## EPHB2 (receptor protein-tyrosine kinase), Sus scrofa

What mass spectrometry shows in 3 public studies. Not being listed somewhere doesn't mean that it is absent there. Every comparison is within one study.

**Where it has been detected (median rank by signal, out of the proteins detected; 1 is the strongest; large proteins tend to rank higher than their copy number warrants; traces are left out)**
- anterior pituitary cells: rank 1800 of 6400 (1 study)
- cerebral cortex: rank 2300 of 4600 (1 study)
- pancreas: rank 3000 of 6000 (1 study)